Title: CAR 6:0

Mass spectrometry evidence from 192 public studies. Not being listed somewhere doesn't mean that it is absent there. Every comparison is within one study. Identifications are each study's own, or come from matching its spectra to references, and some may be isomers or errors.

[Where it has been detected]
  blood plasma (Homo sapiens) [34 studies]
  blood serum (Mus musculus) [16 studies]
  blood serum (Homo sapiens) [14 studies]
  liver (Mus musculus) [14 studies]
  blood plasma (Mus musculus) [11 studies]
  heart (Mus musculus) [6 studies]
  urine (Homo sapiens) [4 studies]
  feces (Homo sapiens) [4 studies]
  brain (Mus musculus) [4 studies]
  cecal contents (Mus musculus) [4 studies]
  lung (Mus musculus) [4 studies]
  cerebrospinal fluid (Homo sapiens) [3 studies]
  left ventricle (Homo sapiens) [3 studies]
  soleus muscle (Mus musculus) [3 studies]
  blood plasma (Rattus norvegicus) [3 studies]
  skeletal muscle (Bos taurus) [2 studies]
  breast cancer cell lines (Homo sapiens) [2 studies]
  kidney cancer cell lines (Homo sapiens) [2 studies]
  liver cancer cell lines (Homo sapiens) [2 studies]
  prostate cancer cell lines (Homo sapiens) [2 studies]
  liver (Homo sapiens) [2 studies]
  MCF7 cells (Homo sapiens) [2 studies]
  bone marrow (Mus musculus) [2 studies]
  CD8 T cells (Mus musculus) [2 studies]
  skeletal muscle (Mus musculus) [2 studies]
  feces (Mus musculus) [2 studies]
  CD4+ T cells (Mus musculus) [2 studies]
  kidney (Mus musculus) [2 studies]
  spleen (Mus musculus) [2 studies]
  hippocampus (Mus musculus) [2 studies]
  frontal cortex (Mus musculus) [2 studies]
  bone marrow-derived macrophages (Mus musculus) [2 studies]
  hippocampus (Rattus norvegicus) [2 studies]
  right ventricle (Rattus norvegicus) [2 studies]
  blood serum (Rattus norvegicus) [2 studies]
  liver (Rattus norvegicus) [2 studies]
  embryo (Caenorhabditis elegans) [1 study]
  blood plasma (Canis lupus familiaris) [1 study]
  embryo (Danio rerio) [1 study]
  autonomic ganglia cancer cell lines (Homo sapiens) [1 study]
  biliary tract cancer cell lines (Homo sapiens) [1 study]
  bone cancer cell lines (Homo sapiens) [1 study]
  central nervous system cancer cell lines (Homo sapiens) [1 study]
  endometrium cancer cell lines (Homo sapiens) [1 study]
  haematopoietic and lymphoid cancer cell lines (Homo sapiens) [1 study]
  large intestine cancer cell lines (Homo sapiens) [1 study]
  lung cancer cell lines (Homo sapiens) [1 study]
  esophagus cancer cell lines (Homo sapiens) [1 study]
  ovary cancer cell lines (Homo sapiens) [1 study]
  pancreas cancer cell lines (Homo sapiens) [1 study]
  pleura cancer cell lines (Homo sapiens) [1 study]
  salivary gland cancer cell lines (Homo sapiens) [1 study]
  skin cancer cell lines (Homo sapiens) [1 study]
  soft tissue cancer cell lines (Homo sapiens) [1 study]
  stomach cancer cell lines (Homo sapiens) [1 study]
  thyroid cancer cells (Homo sapiens) [1 study]
  upper aerodigestive tract cancer cell lines (Homo sapiens) [1 study]
  urinary tract cancer cells (Homo sapiens) [1 study]
  scalp (Homo sapiens) [1 study]
  glioma neurospheres (Homo sapiens) [1 study]
  AML cell lines (Homo sapiens) [1 study]
  B-cell ALL cell lines (Homo sapiens) [1 study]
  B-cell lymphoma cell lines (Homo sapiens) [1 study]
  CML cell lines (Homo sapiens) [1 study]
  Ewing sarcoma cell lines (Homo sapiens) [1 study]
  T-cell ALL cell lines (Homo sapiens) [1 study]
  T-cell lymphoma cell lines (Homo sapiens) [1 study]
  bile duct cancer cell lines (Homo sapiens) [1 study]
  chondrosarcoma cell lines (Homo sapiens) [1 study]
  colorectal cancer cell lines (Homo sapiens) [1 study]
  endometrial cancer cell lines (Homo sapiens) [1 study]
  esophageal cancer cell lines (Homo sapiens) [1 study]
  glioma cells (Homo sapiens) [1 study]
  other leukemia cell lines (Homo sapiens) [1 study]
  NSCLC cell lines (Homo sapiens) [1 study]
  small cell lung cancer cells (Homo sapiens) [1 study]
  Burkitt lymphoma cell lines (Homo sapiens) [1 study]
  diffuse large B-cell lymphoma cell lines (Homo sapiens) [1 study]
  Hodgkin lymphoma cell lines (Homo sapiens) [1 study]
  medulloblastoma cell lines (Homo sapiens) [1 study]
  melanoma cell lines (Homo sapiens) [1 study]
  mesothelioma cell lines (Homo sapiens) [1 study]
  multiple myeloma cells (Homo sapiens) [1 study]
  neuroblastoma cell lines (Homo sapiens) [1 study]
  osteosarcoma cell lines (Homo sapiens) [1 study]
  ovarian cancer cell lines (Homo sapiens) [1 study]
  pancreatic cancer cell lines (Homo sapiens) [1 study]
  blood serum (Homo sapiens with Plasmodium falciparum) [1 study]
  platelets (Homo sapiens) [1 study]
  breast milk (Homo sapiens) [1 study]
  OVCAR-8 cells (Homo sapiens) [1 study]
  NCI/ADR-RES cells (Homo sapiens) [1 study]
  subcutaneous adipose tissue (Homo sapiens) [1 study]
  visceral adipose tissue (Homo sapiens) [1 study]
  jejunum lumen (Homo sapiens) [1 study]
  melanoma xenograft tumor (Homo sapiens with Mus musculus) [1 study]
  xenograft tumor (Homo sapiens with Mus musculus) [1 study]
  HK-2 cells (Homo sapiens) [1 study]
  786-O cells (Homo sapiens) [1 study]
  786-M1A cells (Homo sapiens) [1 study]
  786-M2A cells (Homo sapiens) [1 study]
  HOG cells (Homo sapiens) [1 study]
  neutrophils (Homo sapiens) [1 study]
  thyroid (Homo sapiens) [1 study]
  ovarian cancer cells (Homo sapiens) [1 study]
  amniotic fluid (Homo sapiens) [1 study]
  primary tumor (Homo sapiens) [1 study]
  metastatic tumor (Homo sapiens) [1 study]
  glioblastoma cells (Homo sapiens) [1 study]
  BT-474 cells (Homo sapiens) [1 study]
  CAL-120 cells (Homo sapiens) [1 study]
  HCC1806 cells (Homo sapiens) [1 study]
  Hs 578T cells (Homo sapiens) [1 study]
  MDA-MB-231 cells (Homo sapiens) [1 study]
  MDA-MB-468 cells (Homo sapiens) [1 study]
  SUM159PT cells (Homo sapiens) [1 study]
  MDA-MB-453 cells (Homo sapiens) [1 study]
  A549 cells (Homo sapiens) [1 study]
  MIA PaCa-2 cells (Homo sapiens) [1 study]
  iPSC-derived microglia (Homo sapiens) [1 study]
  vitreous humor (Homo sapiens) [1 study]
  HEK293T cells (Homo sapiens) [1 study]
  clear cell renal cell carcinoma (Homo sapiens) [1 study]
  kidney (Homo sapiens) [1 study]
  HEK293 cells (Homo sapiens) [1 study]
  intestine (Mus musculus) [1 study]
  hypothalamus (Mus musculus) [1 study]
  nucleus accumbens (Mus musculus) [1 study]
  epididymal adipose tissue (Mus musculus) [1 study]
  cerebral cortex (Mus musculus) [1 study]
  blood (Mus musculus) [1 study]
  anterior cortex (Mus musculus) [1 study]
  blood plasma (Mus musculus with Plasmodium chabaudi) [1 study]
  urine (Mus musculus) [1 study]
  red blood cells (Mus musculus) [1 study]
  duodenum (Mus musculus) [1 study]
  colon (Mus musculus) [1 study]
  skeletal muscle (tibialis anterior) (Mus musculus) [1 study]
  skeletal muscle (upper arm) (Mus musculus) [1 study]
  4T1 cells (Mus musculus) [1 study]
  cecum (Mus musculus with Escherichia coli) [1 study]
  cecum (Mus musculus) [1 study]
  tumor-infiltrating neutrophils (Mus musculus) [1 study]
  intestinal epithelial cells (Mus musculus) [1 study]
  Fh1fl/fl cells (Mus musculus) [1 study]
  Fh1-/- cells (Mus musculus) [1 study]
  kidney epithelial cells (Mus musculus) [1 study]
  spleen B cells (Mus musculus) [1 study]
  spleen and lymph node CD8+ T cells (Mus musculus) [1 study]
  large intestine contents (Mus musculus) [1 study]
  large intestine contents (Mus musculus with Eggerthella lenta) [1 study]
  small intestine contents (Mus musculus) [1 study]
  small intestine contents (Mus musculus with Eggerthella lenta) [1 study]
  peripheral blood mononuclear cells (Mus musculus) [1 study]
  spleen macrophages (Mus musculus) [1 study]
  liver macrophages (Mus musculus) [1 study]
  lung (Mus musculus with Mycobacterium tuberculosis) [1 study]
  CAR-T cells (Mus musculus) [1 study]
  CD8 CAR-T cells (Mus musculus) [1 study]
  cortex (Mus musculus) [1 study]
  stomach contents (Mus musculus) [1 study]
  proximal small intestine contents (Mus musculus) [1 study]
  mid small intestine contents (Mus musculus) [1 study]
  distal small intestine contents (Mus musculus) [1 study]
  colon contents (Mus musculus) [1 study]
  liver tumor (Mus musculus) [1 study]
  bronchoalveolar lavage fluid (Mus musculus) [1 study]
  Pfa1 cells (Mus musculus) [1 study]
  extensor digitorum longus muscle (Mus musculus) [1 study]
  MPNST cell lines (Mus musculus) [1 study]
  gastrocnemius muscle (Mus musculus) [1 study]
  astrocytes (Mus musculus) [1 study]
  small cell lung cancer cells (Mus musculus) [1 study]
  T cells (Mus musculus) [1 study]
  rumen fluid (Ovis aries) [1 study]
  hepatopancreas (Palaemon serratus) [1 study]
  nervous gland (Palaemon serratus) [1 study]
  gonad (Palaemon serratus) [1 study]
  intestine (Rattus norvegicus) [1 study]
  cortex (Rattus norvegicus) [1 study]
  hypothalamus (Rattus norvegicus) [1 study]
  gastrocnemius muscle (Rattus norvegicus) [1 study]
  skeletal muscle (vastus lateralis) (Rattus norvegicus) [1 study]
  heart (Rattus norvegicus) [1 study]
  kidney (Rattus norvegicus) [1 study]
  adrenal gland (Rattus norvegicus) [1 study]
  colon (Rattus norvegicus) [1 study]
  spleen (Rattus norvegicus) [1 study]
  ovary (Rattus norvegicus) [1 study]
  lung (Rattus norvegicus) [1 study]
  small intestine (Rattus norvegicus) [1 study]
  brown adipose tissue (Rattus norvegicus) [1 study]
  white adipose tissue (Rattus norvegicus) [1 study]
  vena cava (Rattus norvegicus) [1 study]
  whole tadpole (Xenopus tropicalis) [1 study]
  feces (microbial community with Homo sapiens) [1 study]
  feces (microbial community with Mus musculus) [1 study]
  small intestine lumen (microbial community with Homo sapiens) [1 study]

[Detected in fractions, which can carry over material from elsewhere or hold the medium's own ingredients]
  culture medium (Homo sapiens) [2 studies]
  HT-29 cells, culture medium (Homo sapiens) [1 study]
  Caco-2 cells, culture medium (Homo sapiens) [1 study]
  BT-474 cells, culture medium (Homo sapiens) [1 study]

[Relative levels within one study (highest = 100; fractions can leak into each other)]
  Mus musculus: basal ganglia 100, cerebral cortex 40, hypothalamus 38, olfactory bulb 1, down to pons 1

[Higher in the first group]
  blood plasma of women with breast cancer vs blood plasma of women | stage 1 breast cancer vs healthy controls | 1.5x (n=19)
  plasma of young adult volunteers | immediately after 90-minute run vs before run | 3.7x (n=19)
  plasma of mice bearing WM3311 human melanoma xenografts | LCT-MCT ketogenic diet vs control diet | 1.9x (n=10)
  blood plasma of adult intensive care unit patients | septic shock with gram-negative bloodstream infection vs ICU controls | 2x (n=21)
  plasma of male Yorkshire swine | DCBI injury and hemorrhagic shock vs sham, 0 min after end of shock | 2x (n=5)
  blood plasma of untrained adult men in the moderate-intensity exercise arm | immediately after moderate-intensity exercise vs before exercise | 1.8x (n=9)
  blood plasma of untrained adult men in the moderate-intensity exercise arm | 3 h after moderate-intensity exercise vs before exercise | 2x (n=9)
  plasma of pet dogs with drug-resistant idiopathic epilepsy | medium chain triglyceride diet vs placebo diet, after 3 months | 1.8x (n=16)
  serum of adult male C57BL/6J mice | offspring high-fat diet vs control diet, mothers on control diet | 2.1x (n=7)
  serum of male student race walkers | immediately after race walking vs before exercise | 1.8x (n=19)
  serum of male student race-walking athletes | immediately after race walk vs before race walk | 1.9x (n=19)
  serum of female C57BL/6J mice bearing subcutaneous tumors | low-fiber purified diet vs chow, both with anti-PD-1 | 1.7x (n=8)
  serum of adult humans with gallstone disease vs serum of adult humans | gallstone disease with Liver-Gallbladder Damp-Heat syndrome vs healthy | 1.8x (n=28)
  cecal contents of 129S1/SvImJ mice | metronidazole vs placebo, both on high-fat diet | 64x (n=4)
  cecal contents of 129S1/SvImJ mice | vancomycin vs placebo, both on high-fat diet | 35x (n=4)
  cecal contents of C57BL/6J mice | metronidazole vs placebo, both on high-fat diet | 44x (n=4)
  cecal contents of C57BL/6J mice | vancomycin vs placebo, both on high-fat diet | 24x (n=4)
  cecal content of cefoperazone-treated adult C57BL/6 mice | 24 h after C. difficile challenge vs before challenge | 4.9x (n=7)
  cecal content of cefoperazone-treated adult C57BL/6 mice | 30 h after C. difficile challenge vs before challenge | 5.9x (n=7)
  luminal contents of the cecum of C57BL/6 mice | amoxicillin vs vehicle | 11x (n=6)
  luminal contents of the colon of C57BL/6 mice | amoxicillin vs vehicle | 2.1x (n=5)
  feces of female C57BL/6J mice bearing subcutaneous tumors | grain-based chow vs low-fiber purified diet, both with anti-PD-1 | 2.7x (n=6)
  glioma tumor neurospheres grown in culture | IDH1 knockdown vs no knockdown | 3.1x (n=5)
  gonads of adult male Palaemon serratus prawns vs gonads of adult female Palaemon serratus prawns | male vs female gonads | 40x (n=10)
  human HOG oligodendroglioma cells expressing empty vector | BAY 2402234 vs DMSO, in empty-vector cells | 1.6x (n=8)
  Fh1 floxed mouse kidney epithelial cells expressing Cas9 | Fh1 knockout vs Fh1 floxed, both with Cas9 only | 2.3x (n=3)
  liver of adult mice | intermittent fasting vs ad libitum feeding, in wild-type mice | 5x (n=4)
  liver of adult female NSG mice | Fasnall (15 min) vs control | 2.1x (n=3)
  liver of adult female NSG mice | Fasnall (1 h) vs control | 3.7x (n=3)
  liver of adult female NSG mice | Fasnall (6 h) vs control | 2.1x (n=3)
  liver of aged mice vs liver of aged C57BL/6 mice | beta-thalassemia model vs wild type | 3.8x (n=9)
  liver of male obese-prone CD Sprague Dawley rats fed a high-fat/high-sucrose diet | GalNAc-siChREBP vs GalNAc-siCtrl | 2.4x (n=4)
  lung of adult female BALB/c mice | 4 weeks after Mycobacterium tuberculosis infection vs uninfected | 2.1x (n=6)
  lung of adult female BALB/c mice | 12 weeks after Mycobacterium tuberculosis infection vs uninfected | 2.2x (n=5)
  right ventricular free wall of adult male rats | SC144 vs vehicle, both in monocrotaline rats | 1.8x (n=10)

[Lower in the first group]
  plasma of 129S6/SvEvTac mice from Taconic Farms | high-fat diet with placebo vs chow diet | 3.8x (n=4)
  blood plasma of healthy adults with overweight or obesity | low-dose glucagon infusion 4 h vs before infusion | 1.6x (n=11)
  blood plasma of healthy adults with overweight or obesity | high-dose glucagon infusion 4 h vs before infusion | 1.9x (n=10)
  plasma of mice bearing WM3000 human melanoma xenografts | long-chain triglyceride ketogenic diet vs control diet | 1.6x (n=12)
  blood plasma of untrained adult men in the sprint-interval exercise arm | immediately after sprint-interval exercise vs before exercise | 1.6x (n=10)
  serum of adult people | Crohn disease vs non-IBD controls | 2.3x (n=20)
  serum of adult mice | acute 1% CCl4 (single dose) vs olive oil control | 2x (n=6)
  serum of adult mice | acute 5% CCl4 (single dose) vs olive oil control | 1.7x (n=6)
  human BT-474 breast cancer cells (intracellular metabolites) | 40 uM Fasnall vs untreated | 3.8x (n=3)
  CD8 T cells purified from mice 7 days after bone marrow transplantation | graft-versus-host disease vs control | 3.5x (n=3)
  feces of infants and young children | age 24 months vs birth | 290x (n=40)
  heart tissue of mice | CHCHD10 S55L mutant vs wild type at 125 days | 2.7x (n=6)
  heart of adult male F344 rats | 8 weeks of endurance training vs sedentary control | 2.5x (n=5)
  intestinal epithelial cells from the proximal small intestine of adult Dars2 fl/fl mice | Dars2 knockout vs control, both Dars2 fl/fl mice given tamoxifen | 8.1x (n=8)
  liver of mice | chronic 5% CCl4 vs olive oil control | 1.8x (n=6)
  liver of mice | chronic 10% CCl4 vs olive oil control | 3.2x (n=6)
  liver of mice | acute 1% CCl4 vs olive oil control | 1.8x (n=6)
  liver of mice | acute 5% CCl4 vs olive oil control | 4x (n=6)
  liver of weanling male mice born to dams fed chow or Western-style diet | maternal Western-style diet vs maternal chow diet | 3x (n=3)
  human MDA-MB-453 breast cancer cells cultured with 13C11-tryptophan | TNFα + IL1β vs vehicle, 48 h, attached | 1.7x (n=3)
  tumor tissue from people with fibrolamellar carcinoma vs liver tissue from people | primary fibrolamellar carcinoma vs adjacent non-malignant liver | 3.5x (n=6)
  red blood cells of mice | 7 Gy irradiation vs not irradiated, after saline infusion | 2.1x (n=4)
  red blood cells of mice | 8 Gy irradiation vs not irradiated, after saline infusion | 2.1x (n=4)
  red blood cells of mice | 9 Gy irradiation vs not irradiated, after saline infusion | 2.2x (n=4)
  red blood cells of mice | 10 Gy irradiation vs not irradiated, after saline infusion | 2x (n=4); this study has 2 more such comparisons
  white quadriceps muscle of male mice aged 45-50 days | Ndufs4 knockout vs wild type | 1.9x (n=19)
  soleus muscle of male mice aged 45-50 days after overnight fasting | Ndufs4 knockout vs wild type | 1.9x (n=18)
  spleen of mice | 8 Gy irradiation vs not irradiated, both saline-infused | 2.1x (n=4)
  spleen of mice | 9 Gy irradiation vs not irradiated, both saline-infused | 2.3x (n=4)
  spleen of mice | 10 Gy irradiation vs not irradiated, both saline-infused | 2.6x (n=4)
  spleen of mice | 11 Gy irradiation vs not irradiated, both saline-infused | 2.7x (n=4); this study has 3 more such comparisons

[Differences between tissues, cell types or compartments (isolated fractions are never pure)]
  brain regions of 92-week-old wild-type C57BL/6N mice | cerebellum vs cerebral cortex | 9x lower (n=16)